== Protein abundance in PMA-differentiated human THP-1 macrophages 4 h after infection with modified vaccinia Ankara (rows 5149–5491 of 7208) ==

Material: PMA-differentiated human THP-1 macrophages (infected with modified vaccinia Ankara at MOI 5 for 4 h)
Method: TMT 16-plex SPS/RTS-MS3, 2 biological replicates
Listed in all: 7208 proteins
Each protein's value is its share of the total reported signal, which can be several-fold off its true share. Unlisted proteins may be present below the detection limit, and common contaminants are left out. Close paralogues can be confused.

5149. CARHSP1 [33 ppm]
5150. NUDT1 [33 ppm]
5151. BLM [33 ppm]
5152. GORASP1 [33 ppm]
5153. EMC6 [33 ppm]
5154. TTPAL [33 ppm]
5155. MEMO1 [33 ppm]
5156. ENPP4 [33 ppm]
5157. CDK16 [33 ppm]
5158. OCIAD2 [33 ppm]
5159. ARF5 [33 ppm]
5160. IL1RAP [33 ppm]
5161. ATXN1 [33 ppm]
5162. FBXO28 [33 ppm]
5163. MEFV [33 ppm]
5164. CDC37L1 [33 ppm]
5165. PLCB1 [33 ppm]
5166. UBR7 [33 ppm]
5167. NFYC [33 ppm]
5168. USP3 [33 ppm]
5169. BIRC2 [33 ppm]
5170. POLRMT [33 ppm]
5171. MVA024L from Vaccinia virus [32 ppm]
5172. CTBS [32 ppm]
5173. NPTX1 [32 ppm]
5174. MON1B [32 ppm]
5175. MAU2 [32 ppm]
5176. EXOG [32 ppm]
5177. B4GAT1 [32 ppm]
5178. ANKRD12 [32 ppm]
5179. LRRC8D [32 ppm]
5180. PXK [32 ppm]
5181. NUP62 [32 ppm]
5182. NEMP1 [32 ppm]
5183. FICD [32 ppm]
5184. GAMT [32 ppm]
5185. LY75 [32 ppm]
5186. TIA1 [32 ppm]
5187. CHMP6 [32 ppm]
5188. FARS2 [32 ppm]
5189. BSDC1 [32 ppm]
5190. EMC4 [32 ppm]
5191. ARL2 [32 ppm]
5192. PSMG3 [32 ppm]
5193. NBEA [32 ppm]
5194. JUN [32 ppm]
5195. PDCD2 [32 ppm]
5196. ANXA8 [32 ppm]
5197. MDP1 [32 ppm]
5198. SPCS3 [32 ppm]
5199. XXYLT1 [32 ppm]
5200. IRF2 [32 ppm]
5201. APOO [32 ppm]
5202. CPQ [32 ppm]
5203. METTL15 [32 ppm]
5204. UPF3B [32 ppm]
5205. TPST2 [32 ppm]
5206. IL17RA [32 ppm]
5207. LSM14B [32 ppm]
5208. RAB24 [32 ppm]
5209. POLR2I [32 ppm]
5210. ZNG1A [32 ppm]
5211. TTC7A [32 ppm]
5212. RAPH1 [32 ppm]
5213. EI24 [32 ppm]
5214. CD63 [32 ppm]
5215. FTL [32 ppm]
5216. SCO1 [32 ppm]
5217. HINT3 [32 ppm]
5218. SPOP [32 ppm]
5219. WDR37 [32 ppm]
5220. HSPA12A [32 ppm]
5221. TXNRD3 [32 ppm]
5222. RBBP9 [32 ppm]
5223. SCLT1 [32 ppm]
5224. SMARCD1 [32 ppm]
5225. IMP3 [32 ppm]
5226. TRIM5 [32 ppm]
5227. MTUS1 [32 ppm]
5228. PPL [32 ppm]
5229. THOC7 [32 ppm]
5230. GPN1 [32 ppm]
5231. FPGS [32 ppm]
5232. BLOC1S3 [31 ppm]
5233. FBXW11 [31 ppm]
5234. MANBA [31 ppm]
5235. SLC67A1 [31 ppm]
5236. SPRED1 [31 ppm]
5237. DNAH17 [31 ppm]
5238. SCML2 [31 ppm]
5239. BLTP1 [31 ppm]
5240. SSU72 [31 ppm]
5241. CMC2 [31 ppm]
5242. PRKAR2B [31 ppm]
5243. C8orf82 [31 ppm]
5244. GGA2 [31 ppm]
5245. BRMS1 [31 ppm]
5246. MED16 [31 ppm]
5247. SGMS1 [31 ppm]
5248. NME1 [31 ppm]
5249. XPNPEP3 [31 ppm]
5250. XPO6 [31 ppm]
5251. COQ10B [31 ppm]
5252. CABLES2 [31 ppm]
5253. PER1 [31 ppm]
5254. ZNHIT6 [31 ppm]
5255. IFT52 [31 ppm]
5256. KLHL8 [31 ppm]
5257. MCFD2 [31 ppm]
5258. SP1 [31 ppm]
5259. ABCA2 [31 ppm]
5260. SPRED2 [31 ppm]
5261. EXOC6B [31 ppm]
5262. CCNT1 [31 ppm]
5263. PGM2L1 [31 ppm]
5264. ENOSF1 [31 ppm]
5265. CMC4 [31 ppm]
5266. SETMAR [31 ppm]
5267. PCBD2 [31 ppm]
5268. ZNF148 [31 ppm]
5269. NEURL4 [31 ppm]
5270. DHRS4 [31 ppm]
5271. RGPD2 [31 ppm]
5272. AMBRA1 [31 ppm]
5273. CNN3 [31 ppm]
5274. STK11IP [31 ppm]
5275. MSR1 [31 ppm]
5276. UBE2G2 [31 ppm]
5277. TSR2 [31 ppm]
5278. SMYD3 [31 ppm]
5279. NDUFAF3 [31 ppm]
5280. CD151 [31 ppm]
5281. SUMF1 [31 ppm]
5282. ENTPD4 [31 ppm]
5283. MAP2K7 [31 ppm]
5284. MT-ND1 [31 ppm]
5285. MAX [31 ppm]
5286. GPCPD1 [31 ppm]
5287. TADA3 [31 ppm]
5288. KAT6B [31 ppm]
5289. NKAP [30 ppm]
5290. TTYH3 [30 ppm]
5291. CDK7 [30 ppm]
5292. PCIF1 [30 ppm]
5293. SNAP91 [30 ppm]
5294. ADI1 [30 ppm]
5295. ALDH3B1 [30 ppm]
5296. ZCCHC7 [30 ppm]
5297. MRGBP [30 ppm]
5298. EXOSC9 [30 ppm]
5299. EMC2 [30 ppm]
5300. PPM1E [30 ppm]
5301. PRG4 [30 ppm]
5302. ZNF593 [30 ppm]
5303. RNF25 [30 ppm]
5304. AGMAT [30 ppm]
5305. YTHDF1 [30 ppm]
5306. RIC1 [30 ppm]
5307. RPF1 [30 ppm]
5308. TYW1 [30 ppm]
5309. NDUFA3 [30 ppm]
5310. MYEF2 [30 ppm]
5311. PISD [30 ppm]
5312. TERF2 [30 ppm]
5313. JUND [30 ppm]
5314. SPATA20 [30 ppm]
5315. CTNNA2 [30 ppm]
5316. ALDH7A1 [30 ppm]
5317. CEP170B [30 ppm]
5318. SGF29 [30 ppm]
5319. CGGBP1 [30 ppm]
5320. SPRYD7 [30 ppm]
5321. DIMT1 [30 ppm]
5322. SCRN3 [30 ppm]
5323. QSOX1 [30 ppm]
5324. FAHD1 [30 ppm]
5325. TOMM40L [30 ppm]
5326. CUL7 [30 ppm]
5327. COX7C [30 ppm]
5328. SP110 [30 ppm]
5329. SLC7A5 [30 ppm]
5330. SIAE [30 ppm]
5331. NEDD8 [30 ppm]
5332. CALCOCO2 [30 ppm]
5333. MRPL52 [30 ppm]
5334. FAM111A [30 ppm]
5335. MME [30 ppm]
5336. PPP3CC [30 ppm]
5337. GON7 [30 ppm]
5338. PPP1R2 [30 ppm]
5339. TMEM205 [30 ppm]
5340. TRAPPC14 [30 ppm]
5341. RNF7 [30 ppm]
5342. ATG4A [30 ppm]
5343. SRSF2 [30 ppm]
5344. RPS6KC1 [30 ppm]
5345. FCGR1A [30 ppm]
5346. TDG [30 ppm]
5347. SGSH [29 ppm]
5348. ZFAND1 [29 ppm]
5349. BTN2A1 [29 ppm]
5350. USP36 [29 ppm]
5351. CAPN15 [29 ppm]
5352. PRKD1 [29 ppm]
5353. UBTD2 [29 ppm]
5354. ADAMTS4 [29 ppm]
5355. SPOUT1 [29 ppm]
5356. ZGPAT [29 ppm]
5357. UBN1 [29 ppm]
5358. NDST1 [29 ppm]
5359. PPP1CC [29 ppm]
5360. LUC7L2 [29 ppm]
5361. ARL15 [29 ppm]
5362. DUS2 [29 ppm]
5363. LIMD2 [29 ppm]
5364. HGFAC [29 ppm]
5365. OTUD6B [29 ppm]
5366. TBC1D17 [29 ppm]
5367. LIPA [29 ppm]
5368. MAD2L1BP [29 ppm]
5369. ADARB1 [29 ppm]
5370. FUCA1 [29 ppm]
5371. RPL37 [29 ppm]
5372. ATP8B2 [29 ppm]
5373. LAIR1 [29 ppm]
5374. HAUS2 [29 ppm]
5375. SERPINE2 [29 ppm]
5376. KDM5D [29 ppm]
5377. CISD2 [29 ppm]
5378. C8orf33 [29 ppm]
5379. NTMT1 [29 ppm]
5380. DAP [29 ppm]
5381. RAB23 [29 ppm]
5382. PEX6 [29 ppm]
5383. WASL [29 ppm]
5384. F11R [29 ppm]
5385. ACAD11 [29 ppm]
5386. PTPMT1 [29 ppm]
5387. SHOC2 [29 ppm]
5388. CREB1 [29 ppm]
5389. ZC3H12D [29 ppm]
5390. MVA152 from Vaccinia virus [29 ppm]
5391. DAPK3 [29 ppm]
5392. LLGL2 [29 ppm]
5393. DHX34 [29 ppm]
5394. LAMTOR5 [29 ppm]
5395. CRIP2 [28 ppm]
5396. PPP4R3B [28 ppm]
5397. CUEDC2 [28 ppm]
5398. RING1 [28 ppm]
5399. SPRY2 [28 ppm]
5400. WDR35 [28 ppm]
5401. PEX2 [28 ppm]
5402. GPR180 [28 ppm]
5403. TMEM70 [28 ppm]
5404. MCUR1 [28 ppm]
5405. ZDHHC20 [28 ppm]
5406. ACAM3000_MVA_082 from Vaccinia virus [28 ppm]
5407. CNTLN [28 ppm]
5408. RGL2 [28 ppm]
5409. DPY19L4 [28 ppm]
5410. TFE3 [28 ppm]
5411. MZT1 [28 ppm]
5412. HLA-C [28 ppm]
5413. NKAPD1 [28 ppm]
5414. LSM1 [28 ppm]
5415. IFT74 [28 ppm]
5416. MED13L [28 ppm]
5417. TRA2A [28 ppm]
5418. FOXJ3 [28 ppm]
5419. RAB43 [28 ppm]
5420. CAMLG [28 ppm]
5421. ALKBH5 [28 ppm]
5422. STING1 [28 ppm]
5423. MBP [28 ppm]
5424. L3MBTL3 [28 ppm]
5425. MRPL41 [28 ppm]
5426. RAB4A [28 ppm]
5427. HSBP1 [28 ppm]
5428. DENND4C [28 ppm]
5429. PTPRO [28 ppm]
5430. NOP14 [28 ppm]
5431. ZNF740 [28 ppm]
5432. MORF4L2 [28 ppm]
5433. ASPSCR1 [28 ppm]
5434. WASHC2C [28 ppm]
5435. PHAX [28 ppm]
5436. COQ6 [28 ppm]
5437. ASB1 [28 ppm]
5438. LARP4 [28 ppm]
5439. TAF9B [28 ppm]
5440. USP53 [28 ppm]
5441. SLC16A1 [28 ppm]
5442. ARPP19 [28 ppm]
5443. PIK3R5 [27 ppm]
5444. PRKAB2 [27 ppm]
5445. DCAF10 [27 ppm]
5446. ANGEL1 [27 ppm]
5447. MRPS14 [27 ppm]
5448. HCK [27 ppm]
5449. MRPL55 [27 ppm]
5450. CEMIP2 [27 ppm]
5451. VKORC1 [27 ppm]
5452. PPFIA3 [27 ppm]
5453. GALE [27 ppm]
5454. FOSL1 [27 ppm]
5455. CHM [27 ppm]
5456. MOCS2 [27 ppm]
5457. UNG [27 ppm]
5458. CEPT1 [27 ppm]
5459. HLA-B [27 ppm]
5460. VAMP2 [27 ppm]
5461. HSD17B7 [27 ppm]
5462. INPP1 [27 ppm]
5463. SLC38A10 [27 ppm]
5464. COX20 [27 ppm]
5465. HELB [27 ppm]
5466. METTL2A [27 ppm]
5467. CCNDBP1 [27 ppm]
5468. TSPAN14 [27 ppm]
5469. PTP4A1 [27 ppm]
5470. VRK2 [27 ppm]
5471. CSTF1 [27 ppm]
5472. EXO5 [27 ppm]
5473. FHL3 [27 ppm]
5474. RMDN2 [27 ppm]
5475. COL6A2 [27 ppm]
5476. OSTM1 [27 ppm]
5477. TMOD2 [27 ppm]
5478. QTRT2 [27 ppm]
5479. C7orf25 [27 ppm]
5480. CTIF [27 ppm]
5481. FBXO3 [27 ppm]
5482. MICOS10 [27 ppm]
5483. INTS15 [27 ppm]
5484. HDDC3 [27 ppm]
5485. PRKACA [27 ppm]
5486. DPCD [27 ppm]
5487. UQCC3 [27 ppm]
5488. C6orf89 [27 ppm]
5489. UBL7 [27 ppm]
5490. ADISSP [27 ppm]
5491. FAM177A1 [27 ppm]